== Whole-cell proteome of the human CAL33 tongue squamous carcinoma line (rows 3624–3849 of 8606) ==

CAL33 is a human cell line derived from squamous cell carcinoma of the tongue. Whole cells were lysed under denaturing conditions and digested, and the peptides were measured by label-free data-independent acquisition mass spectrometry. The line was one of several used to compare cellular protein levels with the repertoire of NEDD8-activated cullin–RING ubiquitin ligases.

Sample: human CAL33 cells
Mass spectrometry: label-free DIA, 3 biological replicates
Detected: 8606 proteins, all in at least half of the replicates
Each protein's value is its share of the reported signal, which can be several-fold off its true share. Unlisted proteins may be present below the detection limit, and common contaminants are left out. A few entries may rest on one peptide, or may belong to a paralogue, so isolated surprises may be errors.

DNAJB4 – DnaJ homolog subfamily B member 4 [Q9UDY4]: 28 ppm
WASHC2A – WASH complex subunit 2A [Q641Q2]: 28 ppm
TRIM16 – Tripartite motif-containing protein 16 [O95361]: 28 ppm
CD276 – CD276 antigen [Q5ZPR3]: 28 ppm
OXR1 – Oxidation resistance protein 1 [Q8N573]: 28 ppm
USP1 – Ubiquitin carboxyl-terminal hydrolase 1 [O94782]: 28 ppm
SH2B3 – SH2B adapter protein 3 [Q9UQQ2]: 28 ppm
LYRM7 – Complex III assembly factor LYRM7 [Q5U5X0]: 28 ppm
COG7 – Conserved oligomeric Golgi complex subunit 7 [P83436]: 28 ppm
TMBIM6 – Bax inhibitor 1 [P55061]: 28 ppm
CASP3 – Caspase-3 [P42574]: 28 ppm
EP300 – Histone acetyltransferase p300 [Q09472]: 28 ppm
HDGFL3 – Hepatoma-derived growth factor-related protein 3 [Q9Y3E1]: 28 ppm
CMSS1 – Protein CMSS1 [Q9BQ75]: 28 ppm
PPHLN1 – Periphilin-1 [Q8NEY8]: 28 ppm
MT-ND2 – NADH-ubiquinone oxidoreductase chain 2 [P03891]: 28 ppm
GON7 – EKC/KEOPS complex subunit GON7 [Q9BXV9]: 28 ppm
CCDC43 – Coiled-coil domain-containing protein 43 [Q96MW1]: 28 ppm
ALKBH5 – RNA demethylase ALKBH5 [Q6P6C2]: 28 ppm
RB1CC1 – RB1-inducible coiled-coil protein 1 [Q8TDY2]: 28 ppm
PSMB9 – Proteasome subunit beta type-9 [P28065]: 28 ppm
INTS6 – Integrator complex subunit 6 [Q9UL03]: 28 ppm
RBBP6 – E3 ubiquitin-protein ligase RBBP6 [Q7Z6E9]: 28 ppm
COMMD3-BMI1 – COMMD3-BMI1 readthrough [R4GMX3]: 28 ppm
SAMHD1 – Deoxynucleoside triphosphate triphosphohydrolase SAMHD1 [Q9Y3Z3]: 28 ppm
CDC20 – Cell division cycle protein 20 homolog [Q12834]: 28 ppm
MRPL21 – Large ribosomal subunit protein bL21m [Q7Z2W9]: 28 ppm
PTPRS – Receptor-type tyrosine-protein phosphatase S [Q13332]: 28 ppm
NUDT2 – Bis(5'-nucleosyl)-tetraphosphatase [asymmetrical] [P50583]: 28 ppm
KCNK1 – Potassium channel subfamily K member 1 [O00180]: 28 ppm
AURKB – Aurora kinase B [Q96GD4]: 28 ppm
TAP2 – Antigen peptide transporter 2 [X5CMH5]: 28 ppm
GNAI2 – Guanine nucleotide-binding protein G(i) subunit alpha-2 [P04899]: 28 ppm
ARID1A – AT-rich interactive domain-containing protein 1A [O14497]: 28 ppm
TBK1 – Serine/threonine-protein kinase TBK1 [Q9UHD2]: 28 ppm
USP47 – Ubiquitin carboxyl-terminal hydrolase 47 [Q96K76]: 28 ppm
MZT2B – Mitotic-spindle organizing protein 2B [Q6NZ67]: 28 ppm
ITPRIP – Inositol 1,4,5-trisphosphate receptor-interacting protein [Q8IWB1]: 28 ppm
UBE2G2 – Ubiquitin-conjugating enzyme E2 G2 [P60604]: 28 ppm
NDRG2 – Protein NDRG2 [Q9UN36]: 28 ppm
STX8 – Syntaxin-8 [Q9UNK0]: 28 ppm
PRORP – Mitochondrial ribonuclease P catalytic subunit [O15091]: 28 ppm
DDX31 – RNA helicase [F8WAJ0]: 28 ppm
CD46 – Membrane cofactor protein [P15529]: 28 ppm
CTSL – Procathepsin L [P07711]: 28 ppm
GM2A – Ganglioside GM2 activator [P17900]: 28 ppm
SPEN – Msx2-interacting protein [Q96T58]: 28 ppm
ISYNA1 – Inositol-3-phosphate synthase 1 [Q9NPH2]: 28 ppm
DDX10 – Probable ATP-dependent RNA helicase DDX10 [Q13206]: 28 ppm
LPCAT3 – Lysophospholipid acyltransferase 5 [Q6P1A2]: 28 ppm
FGD4 – FYVE, RhoGEF and PH domain-containing protein 4 [F8VWL3]: 28 ppm
MISP – Mitotic interactor and substrate of PLK1 [Q8IVT2]: 28 ppm
ADGRG1 – Adhesion G-protein coupled receptor G1 [Q9Y653]: 28 ppm
HSPA6 – Heat shock 70 kDa protein 6 [P17066]: 28 ppm
DDAH1 – N(G),N(G)-dimethylarginine dimethylaminohydrolase 1 [O94760]: 28 ppm
PDRG1 – p53 and DNA damage-regulated protein 1 [Q9NUG6]: 28 ppm
ZFYVE21 – Zinc finger FYVE domain-containing protein 21 [Q9BQ24]: 28 ppm
ETFDH – Electron transfer flavoprotein-ubiquinone oxidoreductase, mitochondrial [Q16134]: 28 ppm
METTL9 – Protein-L-histidine N-pros-methyltransferase [Q9H1A3]: 28 ppm
INCENP – Inner centromere protein [Q9NQS7]: 28 ppm
SLFN5 – Schlafen family member 5 [Q08AF3]: 28 ppm
SLC39A14 – Metal cation symporter ZIP14 [Q15043]: 28 ppm
TBC1D10B – TBC1 domain family member 10B [Q4KMP7]: 27 ppm
IFI27L2 – Interferon alpha-inducible protein 27-like protein 2 [Q9H2X8]: 27 ppm
DPYSL3 – Dihydropyrimidinase-related protein 3 [Q14195]: 27 ppm
HAPSTR1 – HUWE1-associated protein modifying stress responses 1 [Q14CZ0]: 27 ppm
HEXA – Beta-hexosaminidase subunit alpha [P06865]: 27 ppm
TRMT1L – tRNA (guanine(27)-N(2))-dimethyltransferase [Q7Z2T5]: 27 ppm
PNLDC1 – Poly(A)-specific ribonuclease PNLDC1 [Q8NA58]: 27 ppm
CPSF4 – Cleavage and polyadenylation specificity factor subunit 4 [O95639]: 27 ppm
MMTAG2 – Multiple myeloma tumor-associated protein 2 [Q9BU76]: 27 ppm
TSR3 – 18S rRNA aminocarboxypropyltransferase [Q9UJK0]: 27 ppm
LRP11 – Low-density lipoprotein receptor-related protein 11 [Q86VZ4]: 27 ppm
BSDC1 – BSD domain-containing protein 1 [Q9NW68]: 27 ppm
B4GALT1 – Beta-1,4-galactosyltransferase 1 [P15291]: 27 ppm
SH3RF3 – E3 ubiquitin-protein ligase SH3RF3 [Q8TEJ3]: 27 ppm
GABPA – GA-binding protein alpha chain [Q06546]: 27 ppm
RALBP1 – RalA-binding protein 1 [Q15311]: 27 ppm
POLA2 – DNA polymerase alpha subunit B [Q14181]: 27 ppm
SLC4A1AP – Kanadaptin [Q9BWU0]: 27 ppm
FOXK2 – Forkhead box protein K2 [Q01167]: 27 ppm
TBC1D9B – TBC1 domain family member 9B [Q66K14]: 27 ppm
LCMT1 – Leucine carboxyl methyltransferase 1 [Q9UIC8]: 27 ppm
PPAN – Suppressor of SWI4 1 homolog [Q9NQ55]: 27 ppm
RBMS2 – RNA-binding motif, single-stranded-interacting protein 2 [Q15434]: 27 ppm
NFIB – Nuclear factor 1 B-type [O00712]: 27 ppm
GMPPB – Mannose-1-phosphate guanylyltransferase catalytic subunit beta [Q9Y5P6]: 27 ppm
FASTKD2 – FAST kinase domain-containing protein 2, mitochondrial [Q9NYY8]: 27 ppm
MGMT – Methylated-DNA--protein-cysteine methyltransferase [P16455]: 27 ppm
RABL3 – Rab-like protein 3 [Q5HYI8]: 27 ppm
EIF1AX – Eukaryotic translation initiation factor 1A, X-chromosomal [P47813]: 27 ppm
ESRP1 – Epithelial splicing regulatory protein 1 [Q6NXG1]: 27 ppm
EXOSC3 – Exosome complex component RRP40 [Q9NQT5]: 27 ppm
ZNF597 – Zinc finger protein 597 [Q96LX8]: 27 ppm
COG2 – Conserved oligomeric Golgi complex subunit 2 [Q14746]: 27 ppm
SRFBP1 – Serum response factor-binding protein 1 [Q8NEF9]: 27 ppm
TIMM8B – Mitochondrial import inner membrane translocase subunit Tim8 B [Q9Y5J9]: 27 ppm
NMI – N-myc-interactor [Q13287]: 27 ppm
SPPL2A – Signal peptide peptidase-like 2A [Q8TCT8]: 27 ppm
LRRC8C – Volume-regulated anion channel subunit LRRC8C [Q8TDW0]: 27 ppm
EYA3 – Protein phosphatase EYA3 [Q99504]: 27 ppm
THOC5 – THO complex subunit 5 [Q13769]: 27 ppm
PPP4R2 – Serine/threonine-protein phosphatase 4 regulatory subunit 2 [Q9NY27]: 27 ppm
MAN1B1 – Endoplasmic reticulum mannosyl-oligosaccharide 1,2-alpha-mannosidase [Q9UKM7]: 27 ppm
CKS2 – Cyclin-dependent kinases regulatory subunit 2 [P33552]: 27 ppm
HIGD2A – HIG1 domain family member 2A, mitochondrial [Q9BW72]: 27 ppm
CLGN – Calmegin [O14967]: 27 ppm
CIBAR1 – CBY1-interacting BAR domain-containing protein 1 [A1XBS5]: 27 ppm
CRYBG3 – Very large A-kinase anchor protein [Q68DQ2]: 27 ppm
CMPK2 – UMP-CMP kinase 2, mitochondrial [Q5EBM0]: 27 ppm
ARID1B – AT-rich interactive domain-containing protein 1B [Q8NFD5]: 27 ppm
PBK – Lymphokine-activated killer T-cell-originated protein kinase [Q96KB5]: 27 ppm
ISG20L2 – Interferon-stimulated 20 kDa exonuclease-like 2 [Q9H9L3]: 27 ppm
BAZ2A – Bromodomain adjacent to zinc finger domain protein 2A [Q9UIF9]: 27 ppm
RABEP2 – Rab GTPase-binding effector protein 2 [Q9H5N1]: 27 ppm
NMRAL1 – NmrA-like family domain-containing protein 1 [Q9HBL8]: 27 ppm
NDC1 – Nucleoporin NDC1 [Q9BTX1]: 27 ppm
POLR3H – DNA-directed RNA polymerase III subunit RPC8 [Q9Y535]: 27 ppm
N4BP1 – NEDD4-binding protein 1 [O75113]: 27 ppm
ISCU – Iron-sulfur cluster assembly enzyme ISCU [Q9H1K1]: 27 ppm
YIF1A – Protein YIF1A [O95070]: 27 ppm
ACADSB – Short/branched chain specific acyl-CoA dehydrogenase, mitochondrial [P45954]: 27 ppm
GTF3C1 – General transcription factor 3C polypeptide 1 [Q12789]: 27 ppm
SHOC2 – Leucine-rich repeat protein SHOC-2 [Q9UQ13]: 27 ppm
ERBIN – Erbin [Q96RT1]: 27 ppm
A0A1W2PRB8 – Cofactor required for Sp1 transcriptional activation subunit 6: 27 ppm
PTPRE – Receptor-type tyrosine-protein phosphatase epsilon [P23469]: 27 ppm
RPF1 – Ribosome production factor 1 [Q9H9Y2]: 27 ppm
SERPINB8 – Serpin B8 [P50452]: 27 ppm
ZNF512B – Zinc finger protein 512B [Q96KM6]: 27 ppm
PRC1 – Protein regulator of cytokinesis 1 [O43663]: 27 ppm
MAK16 – Protein MAK16 homolog [Q9BXY0]: 27 ppm
PTRH1 – Peptidyl-tRNA hydrolase [Q86Y79]: 27 ppm
NHSL1 – NHS-like protein 1 [Q5SYE7]: 27 ppm
PKMYT1 – Membrane-associated tyrosine- and threonine-specific cdc2-inhibitory kinase [Q99640]: 27 ppm
RMC1 – Regulator of MON1-CCZ1 complex [Q96DM3]: 27 ppm
TRIM56 – E3 ubiquitin-protein ligase TRIM56 [Q9BRZ2]: 27 ppm
AP1S1 – AP-1 complex subunit sigma-1A [P61966]: 27 ppm
TRRAP – Transformation/transcription domain-associated protein [Q9Y4A5]: 26 ppm
SERPINB5 – Serpin B5 [P36952]: 26 ppm
ERGIC2 – Endoplasmic reticulum-Golgi intermediate compartment protein 2 [Q96RQ1]: 26 ppm
SYMPK – Symplekin [Q92797]: 26 ppm
CDKAL1 – Threonylcarbamoyladenosine tRNA methylthiotransferase [Q5VV42]: 26 ppm
ADA – Adenosine deaminase [P00813]: 26 ppm
MICOS10 – MICOS complex subunit MIC10 [Q5TGZ0]: 26 ppm
HMGA2 – High mobility group protein HMGI-C [F5H2A4]: 26 ppm
AKAP8 – A-kinase anchor protein 8 [O43823]: 26 ppm
MRPS15 – Small ribosomal subunit protein uS15m [P82914]: 26 ppm
UCKL1 – Uridine-cytidine kinase-like 1 [Q9NWZ5]: 26 ppm
URGCP – Up-regulator of cell proliferation [Q8TCY9]: 26 ppm
CBL – E3 ubiquitin-protein ligase CBL [P22681]: 26 ppm
HVCN1 – Voltage-gated hydrogen channel 1 [Q96D96]: 26 ppm
EIF2B1 – Translation initiation factor eIF2B subunit alpha [Q14232]: 26 ppm
MRTFB – Myocardin-related transcription factor B [Q9ULH7]: 26 ppm
ARMC6 – Armadillo repeat-containing protein 6 [Q6NXE6]: 26 ppm
RAB3D – Ras-related protein Rab-3D [O95716]: 26 ppm
PEX6 – Peroxisomal ATPase PEX6 [Q13608]: 26 ppm
CFAP45 – Cilia- and flagella-associated protein 45 [Q9UL16]: 26 ppm
DPY19L1 – Probable C-mannosyltransferase DPY19L1 [A0A1B0GW05]: 26 ppm
CHMP6 – Charged multivesicular body protein 6 [Q96FZ7]: 26 ppm
CHD8 – Chromodomain-helicase-DNA-binding protein 8 [Q9HCK8]: 26 ppm
CLSTN1 – Calsyntenin-1 [O94985]: 26 ppm
WDFY1 – WD repeat and FYVE domain-containing protein 1 [Q8IWB7]: 26 ppm
HMGCR – 3-hydroxy-3-methylglutaryl-coenzyme A reductase [P04035]: 26 ppm
CLP1 – Polyribonucleotide 5'-hydroxyl-kinase Clp1 [Q92989]: 26 ppm
RPA2 – Replication protein A 32 kDa subunit [P15927]: 26 ppm
STAU2 – Double-stranded RNA-binding protein Staufen homolog 2 [Q9NUL3]: 26 ppm
BTAF1 – TATA-binding protein-associated factor 172 [O14981]: 26 ppm
C11orf68 – UPF0696 protein C11orf68 [Q9H3H3]: 26 ppm
PRKAB1 – 5'-AMP-activated protein kinase subunit beta-1 [Q9Y478]: 26 ppm
NAXD – ATP-dependent (S)-NAD(P)H-hydrate dehydratase [Q8IW45]: 26 ppm
ADD3 – Gamma-adducin [Q9UEY8]: 26 ppm
DUSP23 – Dual specificity protein phosphatase 23 [Q9BVJ7]: 26 ppm
ZFAND5 – AN1-type zinc finger protein 5 [O76080]: 26 ppm
XRCC4 – DNA repair protein XRCC4 [Q13426]: 26 ppm
MFSD1 – Lysosomal dipeptide transporter MFSD1 [Q9H3U5]: 26 ppm
EPN1 – Epsin-1 [Q9Y6I3]: 26 ppm
TMEM87B – Transmembrane protein 87B [Q96K49]: 26 ppm
VAT1 – Synaptic vesicle membrane protein VAT-1 homolog [Q99536]: 26 ppm
CCDC22 – Coiled-coil domain-containing protein 22 [O60826]: 26 ppm
FNBP1L – Formin-binding protein 1-like [Q5T0N5]: 26 ppm
ATXN7L3B – Ataxin-7-like protein 3B [Q96GX2]: 26 ppm
SPAG1 – Sperm-associated antigen 1 [Q07617]: 26 ppm
PPIL4 – Peptidyl-prolyl cis-trans isomerase-like 4 [Q8WUA2]: 26 ppm
SRGAP2 – SLIT-ROBO Rho GTPase-activating protein 2 [O75044]: 26 ppm
DHRS1 – Dehydrogenase/reductase SDR family member 1 [Q96LJ7]: 26 ppm
POLR2D – DNA-directed RNA polymerase II subunit RPB4 [O15514]: 26 ppm
POLR2J – DNA-directed RNA polymerase II subunit RPB11-a [P52435]: 26 ppm
ACOT8 – Acyl-coenzyme A thioesterase 8 [O14734]: 26 ppm
FXR2 – RNA-binding protein FXR2 [P51116]: 26 ppm
LIN9 – Protein lin-9 homolog [Q5TKA1]: 26 ppm
SPOUT1 – 28S rRNA (uridine-N(3))-methyltransferase [Q5T280]: 26 ppm
ZNHIT2 – Zinc finger HIT domain-containing protein 2 [Q9UHR6]: 26 ppm
ERI3 – ERI1 exoribonuclease 3 [O43414]: 26 ppm
NHSL3 – NHS-like protein 3 [Q9P206]: 26 ppm
CDCA8 – Borealin [Q53HL2]: 26 ppm
IFI16 – Gamma-interferon-inducible protein 16 [Q16666]: 26 ppm
IMP3 – U3 small nucleolar ribonucleoprotein protein IMP3 [Q9NV31]: 26 ppm
SLC25A1 – Tricarboxylate transport protein, mitochondrial [P53007]: 26 ppm
C17orf75 – Protein Njmu-R1 [Q9HAS0]: 26 ppm
TNPO2 – Transportin-2 [O14787]: 26 ppm
ELOF1 – Transcription elongation factor 1 homolog [P60002]: 26 ppm
TTPAL – Alpha-tocopherol transfer protein-like [Q9BTX7]: 26 ppm
ERCC2 – General transcription and DNA repair factor IIH helicase subunit XPD [P18074]: 26 ppm
RBM19 – Probable RNA-binding protein 19 [Q9Y4C8]: 26 ppm
USP22 – Ubiquitin carboxyl-terminal hydrolase 22 [Q9UPT9]: 26 ppm
CNPY3 – Protein canopy homolog 3 [Q9BT09]: 26 ppm
FAM234A – Protein FAM234A [Q9H0X4]: 26 ppm
KIDINS220 – Kinase D-interacting substrate of 220 kDa [Q9ULH0]: 26 ppm
ERCC3 – General transcription and DNA repair factor IIH helicase/translocase subunit XPB [P19447]: 25 ppm
VPS26B – Vacuolar protein sorting-associated protein 26B [Q4G0F5]: 25 ppm
BACC1 – BPTF-associated chromatin complex component 1 [Q8IXM2]: 25 ppm
CBLL1 – E3 ubiquitin-protein ligase Hakai [Q75N03]: 25 ppm
CFAP298 – Cilia- and flagella-associated protein 298 [P57076]: 25 ppm
WLS – Protein wntless homolog [Q5T9L3]: 25 ppm
ABHD10 – Palmitoyl-protein thioesterase ABHD10, mitochondrial [Q9NUJ1]: 25 ppm
ALG8 – Dolichyl pyrophosphate Glc1Man9GlcNAc2 alpha-1,3-glucosyltransferase [Q9BVK2]: 25 ppm
SETD7 – Histone-lysine N-methyltransferase SETD7 [Q8WTS6]: 25 ppm
PCID2 – PCI domain-containing protein 2 [Q5JVF3]: 25 ppm
PPP1R3D – Protein phosphatase 1 regulatory subunit 3D [O95685]: 25 ppm
WDR73 – Integrator complex assembly factor WDR73 [Q6P4I2]: 25 ppm
ACSS2 – Acetyl-coenzyme A synthetase, cytoplasmic [Q9NR19]: 25 ppm
PSMC3IP – Homologous-pairing protein 2 homolog [Q9P2W1]: 25 ppm
RNF13 – E3 ubiquitin-protein ligase RNF13 [O43567]: 25 ppm
ARFGAP3 – ADP-ribosylation factor GTPase-activating protein 3 [Q9NP61]: 25 ppm
PPM1A – Protein phosphatase 1A [P35813]: 25 ppm